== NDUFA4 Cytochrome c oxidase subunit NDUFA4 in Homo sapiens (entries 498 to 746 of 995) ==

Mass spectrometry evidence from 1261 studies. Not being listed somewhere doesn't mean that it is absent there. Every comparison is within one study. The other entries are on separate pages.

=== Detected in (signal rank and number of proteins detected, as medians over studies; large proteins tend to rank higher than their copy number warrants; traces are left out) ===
* colorectal adenoma — #1700 of 5200 (2 studies, 1400 to 2000)
* NIH:OVCAR-3 cells — #1700 of 4900 (1 study)
* PC-3 and PC-3M cells — #1200 of 2600 (1 study)
* LN-229 cells — #1300 of 2900 (1 study)
* intermediate monocytes — #1500 of 4100 (1 study)
* SK-BR-3 cells — #1800 of 5600 (3 studies, 720 to 2600)
* ES-2 cells — #1700 of 4800 (1 study)
* ovarian carcinoma — #1600 of 4400 (1 study)
* JHOC-5 cells — #2000 of 6900 (2 studies, 1100 to 2800)
* ML-2 cells — #1800 of 5800 (1 study)
* osteosarcoma cells — #2000 of 7100 (1 study)
* 1BR3-hTERT cells — #2100 of 7400 (1 study)
* neutrophils — #1300 of 2900 (5 studies, 1000 to 1900)
* CCRF-CEM cells — #1500 of 3600 (1 study)
* HEL92.1.7 cells — #1800 of 5800 (1 study)
* SUM159PT cells — #1800 of 5600 (4 studies, 680 to 2800)
* MEL202 R625G-DEG cells — #2200 of 7900 (1 study)
* bone marrow mesenchymal stem cells — #1800 of 5500 (2 studies, 1300 to 2300)
* skin-derived mast cells — #1600 of 4100 (1 study)
* glioblastoma tumor — #1400 of 3100 (1 study)
* K562 cells — #1900 of 6000 (20 studies, middle half 1300 to 2300)
* Caki-1 cells — #1400 of 3400 (1 study)
* BT40 cells — #1700 of 4600 (1 study)
* NALM-6 cells — #2200 of 8100 (1 study)
* cancer-associated fibroblasts — #2000 of 6700 (2 studies, 1900 to 2100)
* OCI cells — #1300 of 2900 (1 study)
* A549-hACE2 cells (Homo sapiens with Severe acute respiratory syndrome coronavirus 2) — #2000 of 6700 (1 study)
* A549 cells (Homo sapiens with Simian adenovirus Y25 with Severe acute respiratory syndrome coronavirus 2) — #2000 of 6400 (1 study)
* pluripotent stem cell-derived neurons — #1600 of 4100 (1 study)
* foreskin fibroblasts — #1300 of 3000 (3 studies, 980 to 1700)
* P12-ICHIKAWA cells — #1400 of 3300 (1 study)
* kidney tubular epithelial cells — #2400 of 9200 (1 study)
* SW48 cells — #1400 of 3400 (1 study)
* 2102Ep cells — #1400 of 3200 (1 study)
* UT-7 cells — #1900 of 5900 (1 study)
* monocyte-derived dendritic cells — #1100 of 2100 (1 study)
* H4 neuroglioma cells — #1500 of 3500 (1 study)
* MDA-MB-468 cells — #2000 of 6200 (4 studies, 1300 to 2200)
* cerebral organoids — #1900 of 5700 (8 studies, middle half 1400 to 2500)
* OVSAHO cells — #1800 of 5000 (1 study)
* infrarenal aorta — #1200 of 2300 (1 study)
* iPSC-derived cardioids — #1700 of 4600 (1 study)
* placenta — #1300 of 2500 (1 study)
* iPSC-derived retinal pigment epithelium — #2200 of 7600 (1 study)
* SU.86.86 cells — #2200 of 7900 (1 study)
* pancreatic duct-like organoids — #1800 of 5200 (2 studies, 1800 to 1900)
* OKF6/TERT1 cells — #1600 of 4100 (1 study)
* SUIT-2 cells — #1200 of 2300 (2 studies, 1100 to 1400)
* HSMM-C3 cells — #1600 of 4100 (1 study)
* A-498 cells — #1900 of 5300 (2 studies, 1600 to 2100)
* hepatocyte-like cells — #1500 of 3300 (1 study)
* BT-20 cells — #2000 of 6000 (2 studies, 1200 to 2800)
* trophoblast stem cells — #1900 of 5200 (2 studies, 940 to 2800)
* Capan-2 cells — #1300 of 2400 (3 studies, 1100 to 1400)
* SW1990 cells — #2200 of 7000 (1 study)
* KARPAS-45 cells — #1500 of 3400 (1 study)
* HPAC cells — #2000 of 6100 (1 study)
* N/TERT keratinocytes — #1800 of 4700 (1 study)
* A1847 cells — #1700 of 4400 (1 study)
* LOUCY cells — #1600 of 3600 (1 study)
* iPS cells — #1600 of 3800 (4 studies, 1500 to 1700)
* H1975 cells — #1400 of 3000 (1 study)
* ACHN cells — #1500 of 3400 (1 study)
* acute myeloid leukemia cells — #1700 of 4300 (1 study)
* Mono-Mac-6 cells — #2100 of 6000 (1 study)
* skull — #1900 of 5100 (1 study)
* LNCaP-abl cells — #1200 of 1900 (1 study)
* BJ-5ta cells — #2200 of 6400 (1 study)
* thoracic aorta — #2200 of 6800 (1 study)
* BxPC-3 cells — #1300 of 2400 (1 study)
* CHME3 cells — #1700 of 3800 (1 study)
* breast cell lines — #1300 of 2300 (1 study)
* OE19 cells — #1500 of 3200 (1 study)
* anus — #1400 of 2600 (1 study)
* MOLT-4 cells — #2000 of 5600 (2 studies, 1800 to 2300)
* tumor pericytes — #2000 of 5600 (1 study)
* vertebra — #2100 of 5700 (1 study)
* SK-N-SH cells — #1600 of 3300 (1 study)
* bone marrow leukemic blasts — #1300 of 2200 (1 study)
* cortical neurons — #1300 of 2200 (1 study)
* 451Lu cells — #1700 of 4000 (1 study)
* Caco-2 cells (Homo sapiens with Severe acute respiratory syndrome coronavirus 2) — #2000 of 5100 (4 studies, 1200 to 2800)
* stem cell-derived islets — #1900 of 4700 (1 study)
* mitral valve — #1500 of 3000 (1 study)
* LN-18 cells — #1300 of 2300 (1 study)
* fibroblasts (Homo sapiens with Human betaherpesvirus 5) — #2300 of 6900 (1 study)
* MRC-5 cells — #1900 of 4700 (2 studies, 1400 to 2500)
* PEER cells — #1600 of 3400 (1 study)
* fibroblasts (Homo sapiens with human cytomegalovirus) — #2300 of 6600 (1 study)
* HBEC3-KT cells — #1900 of 4600 (1 study)
* macrophages — #1700 of 3600 (2 studies, 1000 to 2400)
* RCC4 cells — #2300 of 6300 (1 study)
* H4 cells — #2000 of 5100 (1 study)
* testis — #2200 of 5700 (1 study)
* HPB-ALL cells — #1600 of 3200 (1 study)
* SK-OV-3 cells — #2000 of 4800 (3 studies, 1800 to 2300)
* PNT1A cells — #2100 of 5300 (1 study)
* A549 cells (Homo sapiens with Human adenovirus C serotype 5) — #2200 of 5600 (1 study)
* synovial membrane — #2400 of 7000 (1 study)
* mesangial cells — #2400 of 6800 (1 study)
* dental pulp stem cells — #1900 of 4400 (1 study)
* hTERT RPE-1 cells — #2600 of 7800 (2 studies, 2100 to 3100)
* LX-2 cells — #2500 of 7300 (2 studies, 1900 to 3200)
* bladder cancer cell lines — #2100 of 4900 (1 study)
* 1321N1 cells — #3100 of 11000 (1 study)
* WPMY-1 cells — #1600 of 3100 (1 study)
* olfactory mucosa — #1700 of 3300 (1 study)
* HPDE cells — #1500 of 2500 (1 study)
* UPMD2 cells — #1700 of 3200 (1 study)
* B-ALL cells — #1300 of 1800 (1 study)
* induced hepatocytes — #2300 of 5900 (1 study)
* WI-38 cells — #1500 of 2500 (1 study)
* pancreatic stellate cells — #1900 of 4200 (1 study)
* PeTa cells — #1800 of 3700 (1 study)
* HFF-1 cells — #2200 of 5400 (3 studies, 1200 to 2700)
* OCI-Ly1 cells — #2700 of 7900 (1 study)
* choroid plexus organoids — #2400 of 6300 (1 study)
* H9 embryonic stem cells — #2100 of 4600 (1 study)
* nasal mucosa — #1900 of 4000 (1 study)
* pancreatic stroma — #1400 of 2000 (1 study)
* lentoid bodies — #2900 of 8700 (1 study)
* Caki-2 cells — #1800 of 3300 (1 study)
* SCC61 cells — #1800 of 3300 (1 study)
* OVCAR-8 cells — #2500 of 6300 (2 studies, 1900 to 3100)
* COR-L24 cells — #2900 of 8500 (1 study)
* iPSC-derived midbrain progenitor cells — #2600 of 6700 (1 study)
* HBLAK cells — #1600 of 2400 (1 study)
* naive pluripotent stem cells — #2100 of 4300 (1 study)
* SNU-423 cells — #2600 of 6600 (1 study)
* C1R cells — #1500 of 2200 (1 study)
* KM12L4a cells — #2400 of 5600 (1 study)
* THP-1 macrophages (Homo sapiens with Vaccinia virus) — #2800 of 7200 (1 study)
* HFFF-TERT fibroblasts (Homo sapiens with Vaccinia virus) — #2700 of 6900 (2 studies, 2200 to 3200)
* retinal pigment epithelium — #2700 of 7100 (1 study)
* ovarian clear cell carcinoma cells — #2600 of 6100 (1 study)
* MRC-5 cells (Homo sapiens with Simian adenovirus Y25 with Severe acute respiratory syndrome coronavirus 2) — #2500 of 5900 (1 study)
* RT-112 cells — #1700 of 2600 (1 study)
* HFFF-TERT fibroblasts — #2700 of 6900 (2 studies, 2100 to 3400)
* tumor — #2600 of 6200 (1 study)
* thrombus — #1600 of 2300 (1 study)
* JeKo-1 cells — #2500 of 5500 (1 study)
* HFF-1 cells (Homo sapiens with Human betaherpesvirus 5) — #2400 of 5100 (1 study)
* ALL-SIL cells — #1900 of 3300 (1 study)
* B cells — #2200 of 4400 (2 studies, 700 to 3800)
* epithelium overlying fibroblastic foci — #1700 of 2500 (1 study)
* mesenchymal stem cells — #2700 of 6300 (3 studies, 380 to 4000)
* hematopoietic stem cells — #2000 of 3500 (1 study)
* RMG-1 cells — #1700 of 2500 (1 study)
* SQ20B cells — #2000 of 3200 (1 study)
* HepAD38 cells — #2300 of 4400 (1 study)
* GSC456 glioblastoma stem cells — #2900 of 7000 (1 study)
* CaOV3 cells — #2500 of 5000 (1 study)
* SKOV3-IP1 cells — #2800 of 6300 (1 study)
* ECRF24 cells — #2000 of 3300 (1 study)
* cortical organoids — #2500 of 4900 (3 studies, 1400 to 2500)
* SCaBER cells — #2600 of 5400 (1 study)
* cytotrophoblast progenitor cells — #1900 of 2900 (1 study)
* KMS-34 cells — #2400 of 4700 (1 study)
* H226 cells — #2000 of 3100 (1 study)
* bone marrow stromal stem cells — #2200 of 3700 (1 study)
* WaGa cells (Homo sapiens with Merkel cell polyomavirus) — #2400 of 4200 (1 study)
* KBM-7 cells — #3200 of 7500 (1 study)
* Ramos cells — #3000 of 6600 (3 studies, 2100 to 4700)
* NCI-H2030 cells — #3000 of 6500 (2 studies, 1900 to 4000)
* Ishikawa cells — #2700 of 5400 (2 studies, 2100 to 3400)
* OECM-1 cells — #3000 of 6700 (1 study)
* SK-MEL-239 cells — #2600 of 4700 (1 study)
* Ewing sarcoma cells — #3200 of 7300 (1 study)
* VL-17A cells — #2900 of 6100 (1 study)
* SK-N-BE(2) cells (Homo sapiens with Human alphaherpesvirus 3) — #2800 of 5600 (1 study)
* SK-N-SH cells (Homo sapiens with Japanese encephalitis virus) — #2100 of 3200 (1 study)
* NCI-H1568 cells — #3200 of 7200 (1 study)
* MDA-MB-231-LM2 cells — #2900 of 5600 (1 study)
* neuroblastoma cells — #2400 of 3800 (1 study)
* HaCaT cells (Homo sapiens with Human alphaherpesvirus 1) — #3000 of 5800 (1 study)
* SW480 and SW620 cells — #2400 of 3700 (1 study)
* metastatic pancreatic ductal adenocarcinoma tumor — #3300 of 7000 (1 study)
* 3D bone model — #2300 of 3300 (1 study)
* LM2 cells — #3300 of 7100 (1 study)
* pancreatic neuroendocrine neoplasm — #3300 of 7000 (1 study)
* pelvis — #3000 of 5400 (1 study)
* intestinal organoid monolayers (Homo sapiens with microbial community) — #3200 of 6300 (1 study)
* cardiac fibroblasts — #2600 of 3900 (1 study)
* HFFF2 cells — #3400 of 6700 (1 study)
* cancer cell lines — #3500 of 6900 (2 studies, 2400 to 4600)
* TEX cells — #3400 of 6800 (1 study)
* HFFF2 cells (Homo sapiens with Human betaherpesvirus 5) — #3500 of 6800 (1 study)
* pelvis bone marrow — #3200 of 5500 (1 study)
* UM-UC-3 cells — #3100 of 5200 (1 study)
* HFFF-TERT fibroblasts (Homo sapiens with human cytomegalovirus) — #3700 of 7300 (1 study)
* vertebra bone marrow — #3300 of 5400 (1 study)
* HFFF-TERT fibroblasts (Homo sapiens with Human betaherpesvirus 5) — #3800 of 7000 (2 studies, 2900 to 4600)
* aortic smooth muscle cells — #3300 of 5300 (1 study)
* placenta barrier model — #3800 of 7000 (1 study)
* lymphoma cell lines — #4300 of 9100 (1 study)
* intestinal epithelial cell monolayers — #3500 of 5500 (1 study)
* HEK293T cells (Homo sapiens with Severe acute respiratory syndrome coronavirus 2) — #3400 of 5200 (1 study)
* HUVEC-CS cells — #3800 of 5900 (1 study)
* NCI-H929 cells — #4500 of 8500 (1 study)
* K029A cells — #4000 of 6600 (1 study)
* JJN-3 cells — #4600 of 8400 (1 study)
* blastocyst — #3800 of 5800 (1 study)
* RC-K8 cells — #4500 of 7800 (1 study)
* renal proximal tubular epithelial cells — #4400 of 7500 (1 study)
* renal proximal tubular epithelial cells (Homo sapiens with BK polyomavirus) — #4500 of 7500 (1 study)
* MD55A3 cells — #4600 of 7700 (1 study)
* luminal progenitor cells — #4100 of 5800 (1 study)
* TIG-3 cells — #4400 of 6700 (1 study)
* fibroblasts (Homo sapiens with Murine respirovirus) — #4800 of 7300 (1 study)
* D283 Med cells — #5900 of 9600 (1 study)

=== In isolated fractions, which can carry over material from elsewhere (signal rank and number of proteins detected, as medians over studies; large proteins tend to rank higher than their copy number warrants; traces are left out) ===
* induced pluripotent stem cells, mitochondria-enriched membranes — #12 of 3300 (1 study)
* SK-N-BE(2)-C cells, plasma membrane — #90 of 4900 (1 study)
* kidney tubulointerstitium, cellular fraction — #80 of 2000 (1 study)
* U2OS cells, mitochondria-enriched membranes — #120 of 3900 (1 study)
* IMR-90 cells, soluble fraction — #160 of 7100 (1 study)
* HCT116 cells, mitochondria — #100 of 2700 (1 study)
* Kelly cells, plasma membrane — #130 of 3400 (1 study)
* skeletal muscle, mitochondria-enriched fraction — #76 of 1100 (1 study)
* K562 cells, mitochondria insoluble fraction — #130 of 2700 (1 study)
* fibroblasts, mitochondria-enriched membranes — #150 of 3100 (1 study)
* HEK293T cells, mitochondria — #140 of 2800 (3 studies, 86 to 190)
* substantia nigra, neuromelanin granules — #130 of 1800 (1 study)
* MRC-5 cells, extracellular vesicles — #110 of 830 (1 study)
* HAP1 cells, mitochondria — #230 of 2700 (1 study)
* HEK293F cells, microsomes — #260 of 3500 (1 study)
* retina, RIPA buffer extract — #300 of 4600 (1 study)
* HEK293 cells, mitochondria — #260 of 3400 (5 studies, 44 to 770)
* glomerulus, cellular fraction — #210 of 2300 (1 study)
* neuroblastoma xenograft, plasma membrane — #290 of 4300 (1 study)
* U2OS cells, mitochondrial membranes — #280 of 3600 (1 study)
* liver, low-speed pellet — #280 of 3600 (1 study)
* engineered vascular tissue, soluble extract — #430 of 8100 (1 study)
* umbilical vein endothelial cells, mitochondria — #270 of 2900 (1 study)
* iPSC-derived cardiac fibroblast matrix, decellularized extracellular matrix — #390 of 5700 (1 study)
* HEK293 cells, exported nanoparticle-condensate complexes — #260 of 2500 (1 study)
* IMR-5 cells, plasma membrane — #360 of 4500 (1 study)
* K562 cells, mitochondria soluble fraction — #260 of 2200 (1 study)
* liver, microsomes — #360 of 3800 (1 study)
* kidney tubulointerstitium, extracellular matrix-enriched fraction — #230 of 1500 (1 study)
* cerebral cortex, synaptoneurosomes — #440 of 5400 (1 study)
* parietal cortex, extracellular matrix — #150 of 590 (1 study)
* hippocampus, RIPA buffer extract — #410 of 4200 (1 study)
* brain white matter, myelin — #450 of 4600 (1 study)
* lung, soluble fraction — #330 of 2300 (1 study)
* NCCIT cells, membranes — #410 of 3400 (1 study)
* IMR-90 cells, insoluble fraction — #600 of 7300 (1 study)
* T128 cells, cell surface — #420 of 2800 (1 study)
* U2OS cells, nucleus — #330 of 1600 (1 study)
* A549 cells, nucleus — #330 of 1500 (1 study)